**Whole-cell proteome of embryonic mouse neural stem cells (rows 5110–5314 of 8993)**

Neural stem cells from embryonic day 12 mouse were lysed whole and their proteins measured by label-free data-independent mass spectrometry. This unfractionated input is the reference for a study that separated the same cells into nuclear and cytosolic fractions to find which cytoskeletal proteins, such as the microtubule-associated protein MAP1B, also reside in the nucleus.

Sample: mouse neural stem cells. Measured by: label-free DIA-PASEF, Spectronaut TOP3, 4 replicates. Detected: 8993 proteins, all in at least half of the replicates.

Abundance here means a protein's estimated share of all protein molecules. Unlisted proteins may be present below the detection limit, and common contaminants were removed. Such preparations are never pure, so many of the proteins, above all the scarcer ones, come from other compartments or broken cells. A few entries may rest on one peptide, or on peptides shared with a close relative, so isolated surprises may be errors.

  Brd8, Bromodomain-containing protein 8 [Q8R3B7]: 23 ppm, annotated in: nucleus
  Pxdn, Peroxidasin homolog [Q3UQ28]: 23 ppm, annotated in: secreted and extracellular space
  Pcdh19, Protocadherin-19 [Q80TF3]: 22 ppm, annotated in: cell membrane
  Tmem222, Transmembrane protein 222 [Q8BVA2]: 22 ppm, annotated in: membrane and cell projection
  Rraga, Ras-related GTP-binding protein A [Q80X95]: 22 ppm, annotated in: cytoplasm and nucleus
  Igsf3, Immunoglobulin superfamily member 3 [Q6ZQA6]: 22 ppm, annotated in: membrane
  H2ax, Histone H2AX [P27661]: 22 ppm, annotated in: nucleus and chromosome
  Mrps25, Small ribosomal subunit protein mS25 [Q9D125]: 22 ppm, annotated in: mitochondrion
  Dtd1, D-aminoacyl-tRNA deacylase 1 [Q9DD18]: 22 ppm, annotated in: nucleus and cytoplasm
  Rlim, E3 ubiquitin-protein ligase RLIM [Q9WTV7]: 22 ppm, annotated in: nucleus
  Faap100, Fanconi anemia core complex-associated protein 100 [A2ACJ2]: 22 ppm, annotated in: nucleus
  Ptgr3, Prostaglandin reductase-3 [Q8BGC4]: 22 ppm, annotated in: peroxisome
  Znf260, Zinc finger protein 260 [Q62513]: 22 ppm, annotated in: nucleus
  Sema5a, Semaphorin-5A [Q62217]: 22 ppm, annotated in: membrane
  Sphk2, Sphingosine kinase 2 [Q9JIA7]: 22 ppm, annotated in: lysosome and cytoplasm
  Mgat2, Alpha-1,6-mannosyl-glycoprotein 2-beta-N-acetylglucosaminyltransferase [Q921V5]: 22 ppm, annotated in: Golgi
  Tprkb, EKC/KEOPS complex subunit Tprkb [Q8QZZ7]: 22 ppm, annotated in: cytoplasm and cytosol
  Vamp2, Vesicle-associated membrane protein 2 [P63044]: 22 ppm, annotated in: cytoplasmic vesicle and secretory vesicle
  Gpat4, Glycerol-3-phosphate acyltransferase 4 [Q8K2C8]: 22 ppm, annotated in: endoplasmic reticulum
  Kdm5d, Lysine-specific demethylase 5D [Q62240]: 22 ppm, annotated in: nucleus
  Zbed3, Zinc finger BED domain-containing protein 3 [Q9D0L1]: 22 ppm, annotated in: cytoplasm and membrane
  Q9CRW3, UPF0538 protein C2orf76 homolog: 22 ppm
  Narf, Nuclear prelamin A recognition factor [Q9CYQ7]: 22 ppm, annotated in: nucleus
  Mif4gd, MIF4G domain-containing protein [Q3UBZ5]: 22 ppm, annotated in: cytoplasm and nucleus
  Cir1, Corepressor interacting with RBPJ 1 [Q9DA19]: 22 ppm, annotated in: nucleus and cytoplasm
  Lxn, Latexin [P70202]: 22 ppm, annotated in: cytoplasm
  Obi1, ORC ubiquitin ligase 1 [Q8K2Y0]: 22 ppm, annotated in: chromosome
  Nktr, NK-tumor recognition protein [P30415]: 22 ppm, annotated in: cell membrane
  Gtf2h4, General transcription factor IIH subunit 4 [O70422]: 22 ppm, annotated in: nucleus
  Fgd4, FYVE, RhoGEF and PH domain-containing protein 4 [Q91ZT5]: 22 ppm, annotated in: cytoplasm and cytoskeleton
  Micu2, Calcium uptake protein 2, mitochondrial [Q8CD10]: 22 ppm, annotated in: mitochondrion
  Tpm1, Tropomyosin alpha-1 chain [P58771]: 22 ppm, annotated in: cytoplasm and cytoskeleton
  Tbc1d2b, TBC1 domain family member 2B [Q3U0J8]: 22 ppm, annotated in: early endosome
  Cdc42se1, CDC42 small effector protein 1 [Q8BHL7]: 22 ppm, annotated in: cytoplasm and cytoskeleton
  Bach1, Transcription regulator protein BACH1 [P97302]: 22 ppm, annotated in: nucleus
  Xiap, E3 ubiquitin-protein ligase XIAP [Q60989]: 22 ppm, annotated in: cytoplasm and nucleus
  Nectin2, Nectin-2 [P32507]: 22 ppm, annotated in: cell membrane
  Camk1, Calcium/calmodulin-dependent protein kinase type 1 [Q91YS8]: 22 ppm, annotated in: cytoplasm and nucleus
  Cnep1r1, Nuclear envelope phosphatase-regulatory subunit 1 [Q3UJ81]: 22 ppm, annotated in: nucleus and cytoplasm
  Smim7, Small integral membrane protein 7 [Q5RKS2]: 22 ppm, annotated in: membrane
  Rfx1, MHC class II regulatory factor RFX1 [P48377]: 22 ppm, annotated in: nucleus
  Chd6, Chromodomain-helicase-DNA-binding protein 6 [A3KFM7]: 22 ppm, annotated in: nucleus and nucleoplasm
  Gpaa1, GPI-anchor transamidase component GPAA1 [Q9WTK3]: 22 ppm, annotated in: endoplasmic reticulum
  Psen1, Presenilin-1 [P49769]: 22 ppm, annotated in: endoplasmic reticulum and Golgi
  Mdc1, Mediator of DNA damage checkpoint protein 1 [Q5PSV9]: 22 ppm, annotated in: nucleus and chromosome
  Ptcd2, Pentatricopeptide repeat-containing protein 2, mitochondrial [Q8R3K3]: 22 ppm, annotated in: mitochondrion
  Epha3, Ephrin type-A receptor 3 [P29319]: 22 ppm, annotated in: cell membrane and secreted
  Osbpl1a, Oxysterol-binding protein-related protein 1 [Q91XL9]: 22 ppm, annotated in: late endosome
  Uros, Uroporphyrinogen-III synthase [P51163]: 22 ppm, annotated in: cytoplasm and cytosol
  Gmip, GEM-interacting protein [Q6PGG2]: 22 ppm
  Ppif, Peptidyl-prolyl cis-trans isomerase F, mitochondrial [Q99KR7]: 22 ppm, annotated in: mitochondrion
  Polr1e, DNA-directed RNA polymerase I subunit RPA49 [Q8K202]: 22 ppm, annotated in: nucleus and nucleolus
  Carhsp1, Calcium-regulated heat stable protein 1 [Q9CR86]: 22 ppm, annotated in: cytoplasm and p-body
  Znf865, Zinc finger protein 865 [Q3U3I9]: 22 ppm, annotated in: nucleus
  Syn1, Synapsin-1 [O88935]: 22 ppm, annotated in: synapse and Golgi
  Ap1s2, AP-1 complex subunit sigma-2 [Q9DB50]: 22 ppm, annotated in: Golgi and cytoplasmic vesicle membrane
  Adcy6, Adenylate cyclase type 6 [Q01341]: 22 ppm, annotated in: cell membrane and cell projection
  Sppl2a, Signal peptide peptidase-like 2A [Q9JJF9]: 22 ppm, annotated in: late endosome membrane and lysosome
  Trub1, Pseudouridylate synthase TRUB1 [Q8C0D0]: 22 ppm, annotated in: nucleus and cytoplasm
  Plscr3, Phospholipid scramblase 3 [Q9JIZ9]: 22 ppm, annotated in: mitochondrion and nucleus
  Banp, Protein BANP [Q8VBU8]: 22 ppm, annotated in: nucleus and cytoplasm
  Cdk5rap2, CDK5 regulatory subunit-associated protein 2 [Q8K389]: 22 ppm, annotated in: cytoplasm and cytoskeleton
  Jmjd7, Bifunctional peptidase and (3S)-lysyl hydroxylase Jmjd7 [P0C872]: 22 ppm, annotated in: nucleus and cytoplasm
  St3gal2, CMP-N-acetylneuraminate-beta-galactosamide-alpha-2,3-sialyltransferase 2 [Q11204]: 22 ppm, annotated in: Golgi and secreted
  Stat5b, Signal transducer and activator of transcription 5B [P42232]: 22 ppm, annotated in: cytoplasm and nucleus
  Lrrc8b, Volume-regulated anion channel subunit LRRC8B [Q5DU41]: 22 ppm, annotated in: cell membrane and endoplasmic reticulum
  Prex1, Phosphatidylinositol 3,4,5-trisphosphate-dependent Rac exchanger 1 protein [Q69ZK0]: 22 ppm, annotated in: cytoplasm and cytosol
  Arg2, Arginase-2, mitochondrial [O08691]: 22 ppm, annotated in: mitochondrion
  Mrpl42, Large ribosomal subunit protein mL42 [Q9CPV3]: 22 ppm, annotated in: mitochondrion
  Commd6, COMM domain-containing protein 6 [Q3V4B5]: 22 ppm, annotated in: nucleus and cytoplasm
  Casp2, Caspase-2 [P29594]: 22 ppm
  Arnt, Aryl hydrocarbon receptor nuclear translocator [P53762]: 22 ppm, annotated in: nucleus
  Rplp1, Large ribosomal subunit protein P1 [P47955]: 22 ppm
  Gopc, Golgi-associated PDZ and coiled-coil motif-containing protein [Q8BH60]: 22 ppm, annotated in: cytoplasm and Golgi
  Plscr1, Phospholipid scramblase 1 [Q9JJ00]: 22 ppm, annotated in: cell membrane and nucleus
  Ubxn2b, UBX domain-containing protein 2B [Q0KL01]: 22 ppm, annotated in: nucleus and cytoplasm
  Fkbpl, FK506-binding protein-like [O35450]: 22 ppm
  Rb1, Retinoblastoma-associated protein [P13405]: 22 ppm, annotated in: nucleus and cytoplasm
  Ptpn6, Tyrosine-protein phosphatase non-receptor type 6 [P29351]: 22 ppm, annotated in: cytoplasm and nucleus
  Pithd1, PITH domain-containing protein 1 [Q8BWR2]: 22 ppm, annotated in: cytoplasm
  Uqcc2, Ubiquinol-cytochrome c reductase complex assembly factor 2 [Q9CQY6]: 22 ppm, annotated in: mitochondrion
  Supt20h, Transcription factor SPT20 homolog [Q7TT00]: 22 ppm
  Hmg20b, SWI/SNF-related matrix-associated actin-dependent regulator of chromatin subfamily E member 1-related [Q9Z104]: 22 ppm, annotated in: nucleus and chromosome
  Mmachc, Cyanocobalamin reductase / alkylcobalamin dealkylase [Q9CZD0]: 22 ppm, annotated in: cytoplasm and cytosol
  Traf6, TNF receptor-associated factor 6 [P70196]: 22 ppm, annotated in: cytoplasm and cell cortex
  Flywch2, FLYWCH family member 2 [Q9CQE9]: 22 ppm
  Shcbp1, SHC SH2 domain-binding protein 1 [Q9Z179]: 22 ppm, annotated in: midbody and cytoplasm
  Tspyl1, Testis-specific Y-encoded-like protein 1 [O88852]: 22 ppm, annotated in: nucleus and nucleolus
  Pgs1, CDP-diacylglycerol--glycerol-3-phosphate 3-phosphatidyltransferase, mitochondrial [Q8BHF7]: 22 ppm, annotated in: mitochondrion
  Fry, Protein furry homolog [E9Q8I9]: 22 ppm, annotated in: cytoplasm and cytoskeleton
  Ccdc91, Coiled-coil domain-containing protein 91 [Q9D8L5]: 22 ppm, annotated in: membrane and Golgi
  Dhx33, ATP-dependent RNA helicase DHX33 [Q80VY9]: 22 ppm, annotated in: nucleus and nucleolus
  Utp4, U3 small nucleolar RNA-associated protein 4 homolog [Q8R2N2]: 22 ppm, annotated in: nucleus and nucleolus
  Mrpl48, Large ribosomal subunit protein mL48 [Q8JZS9]: 22 ppm, annotated in: mitochondrion
  Stx1b, Syntaxin-1B [P61264]: 22 ppm, annotated in: membrane
  Ttc33, Tetratricopeptide repeat protein 33 [Q9D6K7]: 22 ppm
  Zfp2, Zinc finger protein ZFP2 [P08043]: 22 ppm, annotated in: nucleus
  Snrnp27, U4/U6.U5 small nuclear ribonucleoprotein 27 kDa protein [Q8K194]: 22 ppm, annotated in: nucleus
  Firrm, FIGNL1-interacting regulator of recombination and mitosis [Q3TQQ9]: 22 ppm, annotated in: chromosome and centromere
  Grip1, Glutamate receptor-interacting protein 1 [Q925T6]: 22 ppm, annotated in: membrane and cytoplasmic vesicle
  Cyria, CYFIP-related Rac1 interactor A [Q8BHZ0]: 22 ppm, annotated in: membrane
  Alkbh1, Nucleic acid dioxygenase ALKBH1 [P0CB42]: 22 ppm, annotated in: nucleus
  Nf2, Merlin [P46662]: 22 ppm, annotated in: cell membrane and cell projection
  Lrrc14, Leucine-rich repeat-containing protein 14 [Q8VC16]: 22 ppm, annotated in: cytoplasm
  Pdpr, Pyruvate dehydrogenase phosphatase regulatory subunit, mitochondrial [Q7TSQ8]: 22 ppm, annotated in: mitochondrion
  Eme1, Structure-specific endonuclease subunit EME1 [Q8BJW7]: 22 ppm, annotated in: nucleus and nucleolus
  Panx1, Pannexin-1 [Q9JIP4]: 22 ppm, annotated in: cell membrane and endoplasmic reticulum
  Fhod1, FH1/FH2 domain-containing protein 1 [Q6P9Q4]: 22 ppm, annotated in: cytoplasm and cytosol
  Ireb2, Iron-responsive element-binding protein 2 [Q811J3]: 22 ppm, annotated in: cytoplasm
  Serinc3, Serine incorporator 3 [Q9QZI9]: 22 ppm, annotated in: cell membrane and Golgi
  Atp6ap2, Renin receptor [Q9CYN9]: 22 ppm, annotated in: endoplasmic reticulum and lysosome
  Pan3, PAN2-PAN3 deadenylation complex subunit Pan3 [Q640Q5]: 22 ppm, annotated in: cytoplasm and p-body
  Ccnc, Cyclin-C [Q62447]: 22 ppm, annotated in: nucleus
  Rabep2, Rab GTPase-binding effector protein 2 [Q91WG2]: 22 ppm, annotated in: cytoplasm and early endosome
  Otud7b, OTU domain-containing protein 7B [B2RUR8]: 22 ppm, annotated in: cytoplasm and nucleus
  Mrps12, Small ribosomal subunit protein uS12m [O35680]: 22 ppm, annotated in: mitochondrion
  Stk25, Serine/threonine-protein kinase 25 [Q9Z2W1]: 22 ppm, annotated in: cytoplasm and Golgi
  Rcc1l, RCC1-like G exchanging factor-like protein [Q9CYF5]: 22 ppm, annotated in: mitochondrion
  Fam32a, Protein FAM32A [Q9CR80]: 22 ppm, annotated in: nucleus
  Helz, Probable helicase with zinc finger domain [Q6DFV5]: 22 ppm, annotated in: nucleus
  Aplf, Aprataxin and PNK-like factor [Q9D842]: 22 ppm, annotated in: nucleus and chromosome
  Taf8, Transcription initiation factor TFIID subunit 8 [Q9EQH4]: 22 ppm, annotated in: nucleus and cytoplasm
  Timm29, Mitochondrial import inner membrane translocase subunit Tim29 [Q8BGX2]: 22 ppm, annotated in: mitochondrion
  Tyw1, S-adenosyl-L-methionine-dependent tRNA 4-demethylwyosine synthase TYW1 [Q8BJM7]: 22 ppm
  Q8R3Y5, Uncharacterized protein C19orf47 homolog: 22 ppm
  Lix1, Protein limb expression 1 homolog [Q6P566]: 22 ppm
  Gorab, RAB6-interacting golgin [Q8BRM2]: 21 ppm, annotated in: cytoplasm and Golgi
  Fbxw11, F-box/WD repeat-containing protein 11 [Q5SRY7]: 21 ppm, annotated in: cytoplasm and nucleus
  Fadd, FAS-associated death domain protein [Q61160]: 21 ppm, annotated in: cytoplasm
  Fez2, Fasciculation and elongation protein zeta-2 [Q6TYB5]: 21 ppm
  Ecsit, Evolutionarily conserved signaling intermediate in Toll pathway, mitochondrial [Q9QZH6]: 21 ppm, annotated in: cytoplasm and nucleus
  Paip2, Polyadenylate-binding protein-interacting protein 2 [Q9D6V8]: 21 ppm, annotated in: cytoplasm
  Tcaf2, TRPM8 channel-associated factor 2 [Q921K8]: 21 ppm, annotated in: cell membrane
  Fignl1, Fidgetin-like protein 1 [Q8BPY9]: 21 ppm, annotated in: nucleus and cytoplasm
  Zranb3, DNA annealing helicase and endonuclease ZRANB3 [Q6NZP1]: 21 ppm, annotated in: nucleus and chromosome
  Acsl6, Long-chain-fatty-acid--CoA ligase 6 [Q91WC3]: 21 ppm, annotated in: mitochondrion and peroxisome
  Pfkfb2, 6-phosphofructo-2-kinase/fructose-2,6-bisphosphatase 2 [P70265]: 21 ppm
  Isca1, Iron-sulfur cluster assembly 1 homolog, mitochondrial [Q9D924]: 21 ppm, annotated in: mitochondrion
  Fam120c, Constitutive coactivator of PPAR-gamma-like protein 2 [Q8C3F2]: 21 ppm
  Dync2li1, Cytoplasmic dynein 2 light intermediate chain 1 [Q8K0T2]: 21 ppm, annotated in: cytoplasm and cell projection
  Fhod3, FH1/FH2 domain-containing protein 3 [Q76LL6]: 21 ppm, annotated in: cytoplasm and cytoskeleton
  Bet1, BET1 homolog [O35623]: 21 ppm, annotated in: endoplasmic reticulum and Golgi
  Itpr1, Inositol 1,4,5-trisphosphate-gated calcium channel ITPR1 [P11881]: 21 ppm, annotated in: endoplasmic reticulum and cytoplasmic vesicle
  Tmem126b, Complex I assembly factor TMEM126B, mitochondrial [Q9D1R1]: 21 ppm, annotated in: mitochondrion
  Uckl1, Uridine-cytidine kinase-like 1 [Q91YL3]: 21 ppm, annotated in: cytoplasm and nucleus
  Hsbp1, Heat shock factor-binding protein 1 [Q9CQZ1]: 21 ppm, annotated in: nucleus
  Zfp26, Zinc finger protein 26 [P10076]: 21 ppm, annotated in: nucleus
  Ppard, Peroxisome proliferator-activated receptor delta [P35396]: 21 ppm, annotated in: nucleus
  Evi5, Ecotropic viral integration site 5 protein [P97366]: 21 ppm, annotated in: nucleus and cytoplasm
  Qsox2, Sulfhydryl oxidase 2 [Q3TMX7]: 21 ppm, annotated in: membrane
  Tead4, Transcriptional enhancer factor TEF-3 [Q62296]: 21 ppm, seen in 3 of 4, annotated in: nucleus
  Atn1, Atrophin-1 [O35126]: 21 ppm, annotated in: cytoplasm and perinuclear region
  Hira, Protein HIRA [Q61666]: 21 ppm, annotated in: nucleus and pml body
  Syne1, Nesprin-1 [Q6ZWR6]: 21 ppm, annotated in: nucleus and cytoplasm
  Ift25, Intraflagellar transport protein 25 homolog [Q9D6H2]: 21 ppm, annotated in: cell projection and cilium
  Ercc3, General transcription and DNA repair factor IIH helicase/translocase subunit XPB [P49135]: 21 ppm, annotated in: nucleus
  Phf20l1, PHD finger protein 20-like protein 1 [Q8CCJ9]: 21 ppm, annotated in: nucleus
  Fam193b, Protein FAM193B [Q3U2K0]: 21 ppm, annotated in: cytoplasm and nucleus
  Tmf1, TATA element modulatory factor [B9EKI3]: 21 ppm, annotated in: cytoplasm and nucleus
  Cc2d1b, Coiled-coil and C2 domain-containing protein 1B [Q8BRN9]: 21 ppm, annotated in: nucleus
  Sowahc, Ankyrin repeat domain-containing protein SOWAHC [Q8C0J6]: 21 ppm
  Nfkb1, Nuclear factor NF-kappa-B p105 subunit [P25799]: 21 ppm, annotated in: cytoplasm and nucleus
  Eef1akmt1, EEF1A lysine methyltransferase 1 [Q9CY45]: 21 ppm, annotated in: cytoplasm
  Ptdss2, Phosphatidylserine synthase 2 [Q9Z1X2]: 21 ppm, annotated in: endoplasmic reticulum and membrane
  Vrk2, Serine/threonine-protein kinase VRK2 [Q8BN21]: 21 ppm, annotated in: cytoplasm and endoplasmic reticulum
  Ube2j2, Ubiquitin-conjugating enzyme E2 J2 [Q6P073]: 21 ppm, annotated in: endoplasmic reticulum
  Fchsd2, F-BAR and double SH3 domains protein 2 [Q3USJ8]: 21 ppm, annotated in: cytoplasm and cell junction
  Adgrl2, Adhesion G protein-coupled receptor L2 [Q8JZZ7]: 21 ppm, annotated in: postsynaptic cell membrane
  Gnai1, Guanine nucleotide-binding protein G(i) subunit alpha-1 [B2RSH2]: 21 ppm, annotated in: nucleus and cytoplasm
  Cfap43, Cilia- and flagella-associated protein 43 [E9Q7R9]: 21 ppm, annotated in: cell projection and cilium
  Nfya, Nuclear transcription factor Y subunit alpha [P23708]: 21 ppm, annotated in: nucleus
  Tyw5, tRNA wybutosine-synthesizing protein 5 [A2RSX7]: 21 ppm
  Bckdk, Branched-chain alpha-ketoacid dehydrogenase kinase [O55028]: 21 ppm, annotated in: mitochondrion
  Creld1, Protein disulfide isomerase Creld1 [Q91XD7]: 21 ppm, annotated in: membrane
  Dcp1a, mRNA-decapping enzyme 1A [Q91YD3]: 21 ppm, annotated in: cytoplasm and p-body
  Strada, STE20-related kinase adapter protein alpha [Q3UUJ4]: 21 ppm, annotated in: nucleus and cytoplasm
  Slc27a3, Long-chain fatty acid transport protein 3 [O88561]: 21 ppm, annotated in: mitochondrion
  Wdtc1, WD and tetratricopeptide repeats protein 1 [Q80ZK9]: 21 ppm
  Filip1, Filamin-A-interacting protein 1 [Q9CS72]: 21 ppm, annotated in: cytoplasm and cytoskeleton
  Mafg, Transcription factor MafG [O54790]: 21 ppm, annotated in: nucleus
  Svil, Supervillin [Q8K4L3]: 21 ppm, annotated in: cell membrane and cytoplasm
  Adam9, Disintegrin and metalloproteinase domain-containing protein 9 [Q61072]: 21 ppm, annotated in: cell membrane
  F11r, Junctional adhesion molecule A [O88792]: 21 ppm, annotated in: cell junction and tight junction
  Ahi1, Jouberin [Q8K3E5]: 21 ppm, annotated in: cytoplasm and cytoskeleton
  Ddx28, Probable ATP-dependent RNA helicase DDX28 [Q9CWT6]: 21 ppm, annotated in: nucleus and mitochondrion
  Ksr1, Kinase suppressor of Ras 1 [Q61097]: 21 ppm, annotated in: cytoplasm and membrane
  Gemin2, Gem-associated protein 2 [Q9CQQ4]: 21 ppm, annotated in: nucleus and gem
  Ogfod1, Prolyl 3-hydroxylase OGFOD1 [Q3U0K8]: 21 ppm, annotated in: cytoplasm and nucleus
  Msl1, Male-specific lethal 1 homolog [Q6PDM1]: 21 ppm, annotated in: nucleus and nucleoplasm
  Fcsk, L-fucose kinase [Q7TMC8]: 21 ppm
  Dnajc19, Mitochondrial import inner membrane translocase subunit TIM14 [Q9CQV7]: 21 ppm, annotated in: mitochondrion
  Tmem50b, Transmembrane protein 50B [Q9D1X9]: 21 ppm, annotated in: endoplasmic reticulum and Golgi
  Actr5, Actin-related protein 5 [Q80US4]: 21 ppm, annotated in: nucleus
  Fra10ac1, Protein FRA10AC1 homolog [Q8BP78]: 21 ppm, annotated in: nucleus
  Celf3, CUGBP Elav-like family member 3 [Q8CIN6]: 21 ppm, annotated in: nucleus and cytoplasm
  Map7d2, MAP7 domain-containing protein 2 [A2AG50]: 21 ppm, annotated in: cytoplasm and cytoskeleton
  Q8K039, Uncharacterized protein KIAA1143 homolog: 21 ppm
  Adam17, Disintegrin and metalloproteinase domain-containing protein 17 [Q9Z0F8]: 21 ppm, annotated in: cell membrane and secreted
  Dhps, Deoxyhypusine synthase [Q3TXU5]: 21 ppm
  Fbxl20, F-box/LRR-repeat protein 20 [Q9CZV8]: 21 ppm, annotated in: cytoplasm
  Dnajb12, DnaJ homolog subfamily B member 12 [Q9QYI4]: 21 ppm, annotated in: endoplasmic reticulum and nucleus
  Fbxo30, F-box only protein 30 [Q8BJL1]: 21 ppm
  Tbc1d9b, TBC1 domain family member 9B [Q5SVR0]: 21 ppm, annotated in: membrane
  Scamp5, Secretory carrier-associated membrane protein 5 [Q9JKD3]: 21 ppm, annotated in: cell membrane and Golgi
  Fgfr1, Fibroblast growth factor receptor 1 [P16092]: 21 ppm, annotated in: cell membrane and nucleus